I79_022151 (Angio-associated migratory cell protein) in Cricetulus griseus [G3IEK4]

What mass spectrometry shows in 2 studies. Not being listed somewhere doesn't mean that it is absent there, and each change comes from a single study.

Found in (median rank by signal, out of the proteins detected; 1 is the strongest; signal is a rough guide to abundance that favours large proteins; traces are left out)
CHO-K1 cells; rank 1800 of 5500 (1 study)
CHO-K1GS cells; rank 3200 of 4700 (1 study)

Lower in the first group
non-antibody-producing CHO-K1GS cells grown in shake-flask culture | stationary phase (168 h) vs exponential growth phase (96 h) | 1.8x (n=4)